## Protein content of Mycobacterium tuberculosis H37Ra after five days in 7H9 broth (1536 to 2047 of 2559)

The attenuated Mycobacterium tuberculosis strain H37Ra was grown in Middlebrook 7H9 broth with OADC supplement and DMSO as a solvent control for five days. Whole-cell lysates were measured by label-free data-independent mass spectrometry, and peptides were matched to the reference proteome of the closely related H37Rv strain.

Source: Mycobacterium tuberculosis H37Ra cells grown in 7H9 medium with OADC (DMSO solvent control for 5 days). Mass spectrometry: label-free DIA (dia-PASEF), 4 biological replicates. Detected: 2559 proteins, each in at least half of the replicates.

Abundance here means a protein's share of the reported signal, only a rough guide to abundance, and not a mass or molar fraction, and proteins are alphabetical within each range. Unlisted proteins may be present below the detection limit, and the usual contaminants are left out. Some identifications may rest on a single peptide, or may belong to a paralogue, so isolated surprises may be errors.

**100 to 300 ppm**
Symbol,Name
acpS,Holo-[acyl-carrier-protein] synthase
aftA,Galactan 5-O-arabinofuranosyltransferase
aldA,Probable aldehyde dehydrogenase NAD dependent AldA (Aldehyde dehydrogenase
aspB,Valine--pyruvate aminotransferase
bkdA,3-methyl-2-oxobutanoate dehydrogenase subunit alpha
cdh,Probable CDP-diacylglycerol pyrophosphatase
ctpG,Probable cation-transporting ATPase G
cyp125,Steroid C26-monooxygenase
cyp126,Putative cytochrome P450 126
cysH,Adenosine 5'-phosphosulfate reductase
dapC,Probable N-succinyldiaminopimelate aminotransferase DapC
dapF,Diaminopimelate epimerase
dnaE1,DNA polymerase III subunit alpha
dnaE2,Error-prone DNA polymerase
dosT,Oxygen sensor histidine kinase response regulator DosT
dut,Deoxyuridine 5'-triphosphate nucleotidohydrolase
egtD,Histidine N-alpha-methyltransferase
embC,Probable arabinosyltransferase C
espD,ESX-1 secretion-associated protein EspD
esxA,6 kDa early secretory antigenic target
fabG2,Uncharacterized oxidoreductase Rv1350
fbiC,FO synthase
fbpA,Diacylglycerol acyltransferase/mycolyltransferase Ag85A
folE,GTP cyclohydrolase 1
folK,2-amino-4-hydroxy-6-hydroxymethyldihydropteridine pyrophosphokinase
fpg1,Formamidopyrimidine-DNA glycosylase 1
frdA,Fumarate reductase flavoprotein subunit
hisD,Histidinol dehydrogenase
htm,2-heptyl-1-hydroxyquinolin-4(1H)-one methyltransferase
infA,Translation initiation factor IF-1
ispH2,4-hydroxy-3-methylbut-2-enyl diphosphate reductase 2
ksgA,Ribosomal RNA small subunit methyltransferase A
kstD,3-oxosteroid 1-dehydrogenase
lipO,Probable esterase LipO
lppR,Probable conserved lipoprotein LppR
lppY,Probable conserved lipoprotein LppY
lpqE,Putative lipoprotein LpqE
lpqP,Possible conserved lipoprotein LpqP
mce4A,Mce-family protein Mce4A
menA,"1,4-dihydroxy-2-naphthoate octaprenyltransferase"
mftE,Mycofactocin precursor peptide peptidase
mmpL5,Siderophore exporter MmpL5
mmpL9,Probable transport protein MmpL9
moaA2,"GTP 3',8-cyclase 2"
mshC,L-cysteine:1D-myo-inositol 2-amino-2-deoxy-alpha-D-glucopyranoside ligase
msrA,Peptide methionine sulfoxide reductase MsrA
murA,UDP-N-acetylglucosamine 1-carboxyvinyltransferase
nusA,Transcription termination/antitermination protein NusA
pepD,Serine protease PepD
pknF,Serine/threonine-protein kinase PknF
pks1,Putative inactive phenolphthiocerol synthesis polyketide synthase type I Pks1
pks10,Polyketide synthase-like Pks10
PPE31,PPE family protein PPE31
ppgK,Polyphosphate glucokinase
ppsA,Phenolphthiocerol/phthiocerol polyketide synthase subunit A
pptT,4'-phosphopantetheinyl transferase PptT
prpR,HTH-type transcriptional regulator PrpR
purS,Phosphoribosylformylglycinamidine synthase subunit PurS
ribE,Riboflavin synthase
rip3,Putative zinc metalloprotease Rip3
rsmH,Ribosomal RNA small subunit methyltransferase H
rsmI,Ribosomal RNA small subunit methyltransferase I
Rv0021c,Nitronate monooxygenase
Rv0047c,Conserved protein
Rv0077c,Probable oxidoreductase
Rv0123,DNA-binding protein
Rv0365c,Conserved protein
Rv0464c,Conserved protein
Rv0495c,Probable redox regulatory protein Rv0495c
Rv0526,Possible thioredoxin protein (Thiol-disulfide interchange protein)
Rv0690c,DUF2332 domain-containing protein
Rv0802c,Acetyl- and succinyl-CoA transferase Rv0802c
Rv0880,HTH-type transcriptional regulator Rv0880
Rv0987,Uncharacterized ABC transporter permease protein Rv0987
Rv0998,Acetyltransferase Pat
Rv0999,DUF5642 domain-containing protein
Rv1019,Probable transcriptional regulatory protein (Probably TetR-family)
Rv1061,Conserved protein
Rv1063c,Uncharacterized NTE family protein Rv1063c
Rv1066,Rhodanese domain-containing protein
Rv1147,Conserved protein
Rv1188,proline dehydrogenase
Rv1215c,Conserved protein
Rv1225c,HAD superfamily hydrolase (TIGR01458 family)
Rv1264,pH-sensitive adenylate cyclase Rv1264
Rv1364c,Multidomain regulatory protein Rv1364c
Rv1407,Putative methyltransferase Rv1407
Rv1520,Uncharacterized protein Rv1520
Rv1523,Probable methyltransferase
Rv1526c,Uncharacterized protein Rv1526c
Rv1576c,Probable PhiRv1 phage protein
Rv1592c,Probable inactive lipase Rv1592c
Rv1739c,Probable sulfate transporter Rv1739c
Rv1774,Probable oxidoreductase
Rv2206,Uncharacterized protein Rv2206
Rv2231c,Histidinol-phosphate aminotransferase Rv2231c
Rv2271,Uncharacterized protein Rv2271
Rv2336,DUF3857 domain-containing protein
Rv2426c,AAA domain-containing protein
Rv2566,Long conserved protein
Rv2609c,Probable conserved membrane protein
Rv2658c,Uncharacterized protein Rv2658c
Rv2695,Conserved hypothetical alanine rich protein
Rv2827c,AbiEi_1 domain-containing protein
Rv2840c,YlxR domain-containing protein
Rv2926c,Uncharacterized protein Rv2926c
Rv2957,PGL/p-HBAD biosynthesis glycosyltransferase Rv2957
Rv3041c,Probable conserved ATP-binding protein ABC transporter
Rv3166c,DUF4129 domain-containing protein
Rv3188,Probable mycobacterial cidal antitoxin Rv3188
Rv3197,Probable conserved ATP-binding protein ABC transporter
Rv3237c,Conserved protein
Rv3591c,Possible hydrolase
Rv3698,Conserved protein
Rv3766,Uncharacterized protein Rv3766
Rv3779,Probable conserved transmembrane protein alanine and leucine rich
Rv3909,Conserved protein
sodC,Superoxide dismutase [Cu-Zn]
stf0,Trehalose 2-sulfotransferase
tmk,Thymidylate kinase
trmI,tRNA (adenine(58)-N(1))-methyltransferase TrmI
trpE,Anthranilate synthase component 1
uvrD1,ATP-dependent DNA helicase UvrD1
vapB47,Antitoxin VapB47
xerC,Tyrosine recombinase XerC

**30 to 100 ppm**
Gene name,Protein name
accD1,Biotin-dependent 3-methylcrotonyl-coenzyme A carboxylase beta1 subunit
accD2,Probable biotin-dependent acyl-coenzyme A carboxylase beta2 subunit
aceAa,Putative isocitrate lyase subunit A
adhE1,Probable zinc-type alcohol dehydrogenase (E subunit) AdhE1
ahpD,Alkyl hydroperoxide reductase AhpD
amiB1,Peptidase M20 domain-containing protein 2
arfC,Uncharacterized membrane protein ArfC
argB,Acetylglutamate kinase
argJ,Arginine biosynthesis bifunctional protein ArgJ
aroK,Shikimate kinase
atsA,Possible arylsulfatase AtsA (Aryl-sulfate sulphohydrolase) (Arylsulphatase)
atsF,Possible hydrolase
bagB,ATPase BagB
bioA,Adenosylmethionine-8-amino-7-oxononanoate aminotransferase
bioD,Dethiobiotin synthetase BioD
bioF1,8-amino-7-oxononanoate synthase 1
birA,Biotin--[acetyl-CoA-carboxylase] ligase
celA1,Glucanase
chsB1,Hydroxyacyl-CoA dehydrogenase ChsB1
coaD,Phosphopantetheine adenylyltransferase
cobIJ,Cobalamin biosynthesis protein CobIJ
cobO,Probable cob(I)alamin adenosyltransferase CobO (Corrinoid adenosyltransferase) (Corrinoid adotransferase activity)
cobS,Adenosylcobinamide-GDP ribazoletransferase
csm4,CRISPR system Cms protein Csm4
csoR,Copper-sensing transcriptional repressor CsoR
ctpA,Copper-exporting P-type ATPase
ctpE,Calcium-transporting ATPase CtpE
ctpF,Probable cation-transporting ATPase F
cwlM,N-acetylmuramoyl-L-alanine amidase CwlM
cwsA,Cell wall synthesis protein CwsA
cya,Adenylate cyclase
cyp132,Putative cytochrome P450 132
cyp139,Putative cytochrome P450 139
cysNC,Bifunctional enzyme CysN/CysC
cysO,Sulfur carrier protein CysO
dao,D-amino-acid oxidase
darT,DNA ADP-ribosyl transferase
dinB1,DNA polymerase IV 1
dppD,Probable dipeptide-transport ATP-binding protein ABC transporter DppD
eccD2,ESX-2 secretion system protein eccD2
echA10,Probable enoyl-CoA hydratase EchA10 (Enoyl hydrase) (Unsaturated acyl-CoA hydratase) (Crotonase)
echA4,Possible enoyl-CoA hydratase EchA4 (Enoyl hydrase) (Unsaturated acyl-CoA hydratase) (Crotonase)
efp,Elongation factor P
egtC,Gamma-glutamyl-hercynylcysteine sulfoxide hydrolase
ephB,Epoxide hydrolase B
espE,ESX-1 secretion-associated protein EspE
esxL,ESAT-6-like protein EsxL
fabD,Malonyl CoA-acyl carrier protein transacylase
fabG5,Probable short-chain type dehydrogenase/reductase
fabH,Mycobacterial beta-ketoacyl-[acyl-carrier-protein] synthase III
fadA5,Steroid 3-ketoacyl-CoA thiolase
fadD13,Long-chain-fatty-acid--CoA ligase FadD13
fadD29,4-hydroxyphenylalkanoate adenylyltransferase
fadD3,"3-[(3aS,4S,7aS)-7a-methyl-1,5-dioxo-octahydro-1H-inden-4-yl]propanoyl:CoA ligase"
fadD34,Probable fatty-acid-CoA ligase FadD34 (Fatty-acid-CoA synthetase) (Fatty-acid-CoA synthase)
fadD4,Probable fatty-acid-CoA ligase FadD4 (Fatty-acid-CoA synthetase) (Fatty-acid-CoA synthase)
fadE2,Probable acyl-CoA dehydrogenase FadE2
fadE20,Probable acyl-CoA dehydrogenase FadE20
fadE21,Probable acyl-CoA dehydrogenase FadE21
fadE28,Acyl-CoA dehydrogenase FadE28
fadE29,Acyl-CoA dehydrogenase FadE29
fbiB,Bifunctional F420 biosynthesis protein FbiB
fecB,Probable FEIII-dicitrate-binding periplasmic lipoprotein FecB
fecB2,Probable periplasmic iron-transport lipoprotein
folC,Dihydrofolate synthase/folylpolyglutamate synthase
ftsK,DNA translocase FtsK
ftsQ,Cell division protein FtsQ
fucA,Possible L-fuculose phosphate aldolase FucA (L-fuculose-1-phosphate aldolase)
gcvH,Glycine cleavage system H protein
glf,UDP-galactopyranose mutase
glgX,Glycogen operon protein GlgX homolog
glmM,Phosphoglucosamine mutase
glnA3,Probable glutamine synthetase GlnA3 (Glutamine synthase) (GS-I)
glpQ1,Probable glycerophosphodiester phosphodiesterase 1
glyA2,Serine hydroxymethyltransferase 2
gmk,Guanylate kinase
gnd1,"6-phosphogluconate dehydrogenase, decarboxylating"
higA2,Putative antitoxin HigA2
holA,Probable DNA polymerase III subunit delta
hom,Homoserine dehydrogenase
hsaC,Iron-dependent extradiol dioxygenase
hsaD,"4,5:9,10-diseco-3-hydroxy-5,9,17-trioxoandrosta-1(10),2-diene-4-oate hydrolase"
htdZ,3-hydroxyacyl-thioester dehydratase Z
ilvH,Putative acetolactate synthase small subunit
ipdB,Cholesterol ring-cleaving hydrolase IpdB subunit
ipdE2,Acyl-CoA dehydrogenase IpdE2
iscS,IscS-like cysteine desulfurase
kshA,"3-ketosteroid-9-alpha-monooxygenase, oxygenase component"
kstR,HTH-type transcriptional repressor KstR
lepA,Elongation factor 4
lgt,Phosphatidylglycerol--prolipoprotein diacylglyceryl transferase
lipC,Esterase LipC
lipG,Probable lipase/esterase LipG
lipP,Probable esterase/lipase LipP
lpdA,NAD(P)H dehydrogenase (quinone)
lppL,Probable conserved lipoprotein LppL
lppV,Probable conserved lipoprotein LppV
lppZ,Probable conserved lipoprotein LppZ
lpqC,Possible esterase lipoprotein LpqC
lpqI,Beta-hexosaminidase LpqI
lpqK,Possible conserved lipoprotein LpqK
lpqZ,Probable lipoprotein LpqZ
lprE,Putative lipoprotein LprE
lprF,Putative diacylated glycolipid transporter LprF
ltp1,Probable lipid-transfer protein Ltp1
ltp2,17-hydroxy-3-oxo-4-pregnene-20-carboxyl-CoA lyase
lysA,Diaminopimelate decarboxylase
mazE3,Antitoxin MazE3
mbcA,Mycobacterial cidal antitoxin MbcA
mbtI,Salicylate synthase
mbtJ,Acetyl hydrolase MbtJ
mbtM,Medium/long-chain-fatty-acid--[acyl-carrier-protein] ligase MbtM
mce1D,Mce-family protein Mce1D
mce2R,HTH-type transcriptional regulator Mce2R
mce4B,Mce-family protein Mce4B
mcr,Alpha-methylacyl-CoA racemase
mctB,Copper transporter MctB
menG,Demethylmenaquinone methyltransferase
mftR,Putative mycofactocin biosynthesis transcriptional regulator MftR
miaA,tRNA dimethylallyltransferase
mltG,Endolytic murein transglycosylase
mnmA,tRNA-specific 2-thiouridylase MnmA
moaD2,Probable molybdenum cofactor biosynthesis protein D 2 MoaD2 (Molybdopterin converting factor small subunit) (Molybdopterin
mpt63,Immunogenic protein MPT63
mtrB,Sensor histidine kinase MtrB
murT,Lipid II isoglutaminyl synthase (glutamine-hydrolyzing) subunit MurT
mutT3,Putative 8-oxo-dGTP diphosphatase 3
mutT4,Putative mutator protein MutT4
narK2,Probable nitrate/nitrite transporter NarK2
nth,Endonuclease III
nuoA,NADH-quinone oxidoreductase subunit A
nuoF,NADH-quinone oxidoreductase subunit F
nuoL,NADH-quinone oxidoreductase subunit L
octT,Diglucosylglycerate octanoyltransferase
oppD,Oligopeptide transport ATP-binding protein OppD
pafC,Protein PafC
panB,3-methyl-2-oxobutanoate hydroxymethyltransferase
pcp,Pyrrolidone-carboxylate peptidase
pdxT,Pyridoxal 5'-phosphate synthase subunit PdxT
pepE,Probable dipeptidase PepE
pgl,6-phosphogluconolactonase
phoH2,Protein PhoH2
pks11,Methyl-branched alkylpyrone synthesis polyketide synthase-like Pks11
pks6,Probable membrane bound polyketide synthase Pks6
plsB1,Putative acyltransferase plsB1
PPE1,Uncharacterized PPE family protein PPE1
PPE13,Uncharacterized PPE family protein PPE13
PPE42,Uncharacterized PPE family protein PPE42
ppiB,Probable peptidyl-prolyl cis-trans isomerase B
pptH,[Acyl-carrier-protein] phosphodiesterase PptH
ppx2,Exopolyphosphatase 2
pra,Proline-rich antigen homolog
pssA,CDP-diacylglycerol--serine O-phosphatidyltransferase
pth,Peptidyl-tRNA hydrolase
purE,N5-carboxyaminoimidazole ribonucleotide mutase
purF,Amidophosphoribosyltransferase
pyrD,Dihydroorotate dehydrogenase (quinone)
qcrC,Cytochrome bc1 complex cytochrome c subunit
ramB,HTH-type transcriptional regulator RamB
recB,RecBCD enzyme subunit RecB
recC,RecBCD enzyme subunit RecC
recN,DNA repair protein RecN
regX3,Sensory transduction protein RegX3
rfbD,Probable O-antigen/lipopolysaccharide transport integral membrane protein ABC transporter RfbD
rlmN,Probable dual-specificity RNA methyltransferase RlmN
rmlD,dTDP-4-dehydrorhamnose reductase
rsbW,Anti-sigma-F factor RsbW
rsfS,Ribosomal silencing factor RsfS
rsmG,Ribosomal RNA small subunit methyltransferase G
Rv0004,UPF0232 protein Rv0004
Rv0031,Possible remnant of a transposase
Rv0034,Uncharacterized protein Rv0034
Rv0037c,Uncharacterized MFS-type transporter Rv0037c
Rv0043c,Uncharacterized HTH-type transcriptional regulator Rv0043c
Rv0051,Probable conserved transmembrane protein
Rv0067c,Possible transcriptional regulatory protein (Possibly TetR-family)
Rv0078A,Nucleotidyltransferase AbiEii toxin of type IV toxin-antitoxin system
Rv0080,Uncharacterized protein Rv0080
Rv0100,Acyl carrier protein Rv0100
Rv0121c,Conserved protein
Rv0158,Probable transcriptional regulatory protein (Possibly TetR-family)
Rv0196,Uncharacterized HTH-type transcriptional regulator Rv0196
Rv0238,Possible transcriptional regulatory protein (Probably TetR-family)
Rv0264c,AHS1 domain-containing protein
Rv0307c,DUF2378 family protein
Rv0328,Possible transcriptional regulatory protein (Possibly TetR/AcrR-family)
Rv0339c,Possible transcriptional regulatory protein
Rv0390,Conserved protein
Rv0443,Conserved protein
Rv0455c,Conserved protein
Rv0480c,Hydrolase Rv0480c
Rv0481c,Uncharacterized protein Rv0481c
Rv0494,Uncharacterized HTH-type transcriptional regulator Rv0494
Rv0497,Uncharacterized protein Rv0497
Rv0508,Uncharacterized protein Rv0508
Rv0528,Probable conserved transmembrane protein
Rv0538,Possible conserved membrane protein
Rv0559c,Uncharacterized protein Rv0559c
Rv0565c,Probable monooxygenase
Rv0571c,Putative phosphoribosyl transferase Rv0571c
Rv0585c,Probable conserved integral membrane protein
Rv0634A,Uncharacterized protein Rv0634A
Rv0653c,Possible transcriptional regulatory protein (Probably TetR-family)
Rv0786c,Protein Rv0786c
Rv0792c,HTH-type transcriptional regulator Rv0792c
Rv0795,Insertion element IS6110 uncharacterized 12.0 kDa protein
Rv0807,SCP_3 domain-containing protein
Rv0812,Bifunctional aminodeoxychorismate lyase / D-amino acid transaminase
Rv0837c,AbiEi antitoxin of type IV toxin-antitoxin system
Rv0877,Uncharacterized protein Rv0877
Rv0893c,Putative S-adenosyl-L-methionine-dependent methyltransferase Rv0893c
Rv0913c,Dioxygenase
Rv0921,Possible resolvase
Rv0926c,DAP_DH_C domain-containing protein
Rv0945,Uncharacterized oxidoreductase Rv0945
Rv0953c,Uncharacterized protein Rv0953c
Rv0992c,5-formyltetrahydrofolate cyclo-ligase
Rv1025,Conserved protein
Rv1048c,LysR family transcriptional regulator
Rv1072,Probable conserved transmembrane protein
Rv1117,Conserved protein
Rv1132,Conserved membrane protein
Rv1140,Probable integral membrane protein
Rv1152,HTH-type transcriptional regulator Rv1152
Rv1155,F420H(2)-dependent reductase Rv1155
Rv1186c,Conserved protein
Rv1227c,Probable transmembrane protein
Rv1231c,Probable membrane protein
Rv1249c,Possible membrane protein
Rv1265,Uncharacterized protein Rv1265
Rv1290c,Uncharacterized protein Rv1290c
Rv1352,Uncharacterized protein Rv1352
Rv1360,Uncharacterized protein Rv1360
Rv1410c,Triacylglyceride transporter Rv1410c
Rv1422,Putative gluconeogenesis factor
Rv1428c,PlsC domain-containing protein
Rv1462,Iron-sulfur cluster assembly SufBD family protein Rv1462
Rv1465,Possible nitrogen fixation related protein
Rv1473A,Possible transcriptional regulatory protein
Rv1481,UPF0353 protein Rv1481
Rv1498A,Conserved protein
Rv1505c,Transferase
Rv1507c,Uncharacterized protein Rv1507c
Rv1540,Uncharacterized RNA pseudouridine synthase Rv1540
Rv1628c,Conserved protein
Rv1680,Phosphate ABC transporter substrate-binding protein
Rv1691,TPR_5 domain-containing protein
Rv1700,ADP-ribose pyrophosphatase
Rv1719,HTH-type transcriptional regulator Rv1719
Rv1773c,Probable transcriptional regulatory protein
Rv1779c,Possible integral membrane protein
Rv1813c,Uncharacterized protein Rv1813c
Rv1817,Possible flavoprotein
Rv1823,UPF0749 protein Rv1823
Rv1828,Uncharacterized HTH-type transcriptional regulator Rv1828
Rv1830,Uncharacterized HTH-type transcriptional regulator Rv1830
Rv1842c,UPF0053 protein Rv1842c
Rv1864c,Conserved protein
Rv1867,Conserved protein
Rv1874,EthD domain-containing protein
Rv1890c,YceI domain-containing protein
Rv1893,Conserved secreted protein
Rv1896c,Putative S-adenosyl-L-methionine-dependent methyltransferase Rv1896c
Rv1914c,WS_DGAT_C domain-containing protein
Rv1936,Possible monooxygenase
Rv1954A,Uncharacterized protein Rv1954A
Rv2001,Uncharacterized protein Rv2001
Rv2006,Uncharacterized glycosyl hydrolase Rv2006
Rv2008c,Uncharacterized protein Rv2008c
Rv2082,Uncharacterized protein Rv2082
Rv2120c,Probable conserved integral membrane protein
Rv2135c,Conserved protein
Rv2170,GCN5-like protein acetyltransferase Rv2170
Rv2179c,3'-5' exoribonuclease Rv2179c
Rv2181,Polyprenol-phosphate-mannose-dependent alpha-(1-2)-phosphatidylinositol mannoside mannosyltransferase
Rv2182c,1-acylglycerol-3-phosphate O-acyltransferase
Rv2184c,Protein Rv2184c
Rv2190c,Probable endopeptidase Rv2190c
Rv2203,Uncharacterized protein Rv2203
Rv2251,Possible flavoprotein
Rv2257c,Conserved protein
Rv2282c,Uncharacterized HTH-type transcriptional regulator Rv2282c
Rv2309c,Possible integrase
Rv2315c,Conserved protein
Rv2319c,Universal stress protein Rv2319c
Rv2326c,Uncharacterized ABC transporter ATP-binding protein Rv2326c
Rv2337c,Nitroreductase domain-containing protein
Rv2425c,VWA domain-containing protein
Rv2484c,Putative diacyglycerol O-acyltransferase Rv2484c
Rv2556c,UPF0047 protein Rv2556c
Rv2616,Conserved protein
Rv2680,Conserved protein
Rv2689c,Conserved alanine and valine and glycine rich protein
Rv2690c,Probable conserved integral membrane alanine and valine and leucine rich protein
Rv2715,Uncharacterized protein Rv2715
Rv2732c,Probable conserved transmembrane protein
Rv2739c,Possible alanine rich transferase
Rv2765,Probable alanine rich hydrolase
Rv2776c,Probable oxidoreductase
Rv2781c,Possible alanine rich oxidoreductase
Rv2802c,Hypothetical arginine and alanine rich protein
Rv2825c,DUF1802 family protein
Rv2828c,DUF1802 family protein
Rv2844,Conserved alanine rich protein
Rv2851c,UPF0039 protein Rv2851c
Rv2913c,Uncharacterized protein Rv2913c
Rv2949c,Chorismate pyruvate-lyase
Rv2959c,Rhamnosyl O-methyltransferase
Rv2989,Probable transcriptional regulatory protein
Rv3034c,Probable acetyltransferase Rv3034c
Rv3035,Protein Rv3035
Rv3071,DUF190 domain-containing protein
Rv3096,"1,4-beta-xylanase"
Rv3165c,DUF2207 domain-containing protein
Rv3194c,endopeptidase La
Rv3213c,Possible SOJ/para-related protein
Rv3218,Conserved protein
Rv3228,Ribosome small subunit-dependent GTPase A
Rv3271c,Probable conserved integral membrane protein
Rv3272,Probable fatty acyl-CoA transferase Rv3272
Rv3284,Uncharacterized SufE-like protein Rv3284
Rv3327,Probable transposase fusion protein
Rv3412,Uncharacterized protein Rv3412
Rv3431c,Mutator family transposase
Rv3437,Possible conserved transmembrane protein
Rv3492c,Conserved hypothetical Mce associated protein
Rv3530c,Possible oxidoreductase
Rv3548c,Probable short-chain type dehydrogenase/reductase
Rv3603c,Conserved hypothetical alanine and leucine rich protein
Rv3626c,Hydrolase
Rv3631,Possible transferase (Possibly glycosyltransferase)
Rv3633,Uncharacterized protein Rv3633
Rv3635,Probable conserved transmembrane protein
Rv3649,Probable helicase
Rv3672c,Nudix hydrolase domain-containing protein
Rv3730c,ATP-dependent DNA ligase
Rv3737,Probable threonine/serine exporter
Rv3747,Conserved protein
Rv3815c,Possible acyltransferase
Rv3847,Peptidase
Rv3860,Conserved protein
sadH,Putative oxidoreductase SadH
scpA,Possible segregation and condensation protein ScpA
sdaA,L-serine dehydratase
secBL,SecB-like chaperone Rv1957
secE,Protein translocase subunit SecE
senX3,Sensor-like histidine kinase SenX3
serS,Serine--tRNA ligase
sigE,ECF RNA polymerase sigma factor SigE
sigG,ECF RNA polymerase sigma factor SigG
smtB,HTH-type transcriptional repressor SmtB
spoU,Putative tRNA (cytidine(34)-2'-O)-methyltransferase
sthA,Probable soluble pyridine nucleotide transhydrogenase
suhB,Inositol-1-monophosphatase SuhB
tam,Probable trans-aconitate 2-methyltransferase
TB22.2,Esterase Rv3036c
tcrX,Probable transcriptional regulatory protein TcrX
thiD,Hydroxymethylpyrimidine/phosphomethylpyrimidine kinase
thiO,Possible thiamine biosynthesis oxidoreductase ThiO
tilS,tRNA(Ile)-lysidine synthase
tlyA,16S/23S rRNA (cytidine-2'-O)-methyltransferase TlyA
treY,Putative maltooligosyl trehalose synthase
trmB,tRNA (guanine-N(7)-)-methyltransferase
trxB1,Thioredoxin
tsaD,tRNA N6-adenosine threonylcarbamoyltransferase
tsaE,tRNA threonylcarbamoyladenosine biosynthesis protein TsaE
upp,Uracil phosphoribosyltransferase
uppP,Undecaprenyl-diphosphatase
usfY,UsfY protein
uvrD2,ATP-dependent DNA helicase UvrD2
vapB12,Putative antitoxin VapB12
vapB32,Antitoxin VapB32
vapB43,Antitoxin VapB43
vapB5,Putative antitoxin VapB5
vapB50,Putative antitoxin VapB50
vapC17,Ribonuclease VapC17
vapC24,Ribonuclease VapC24
vapC26,Ribonuclease VapC26
vapC27,Ribonuclease VapC27
vapC30,Ribonuclease VapC30
vapC40,Ribonuclease VapC40
vapC44,Ribonuclease VapC44
vapC45,Putative ribonuclease VapC45
virR,Vesiculogenesis and immune response regulator
whiB5,Transcriptional regulator WhiB5
yajC,Sec translocon accessory complex subunit YajC
zur,Zinc uptake regulation protein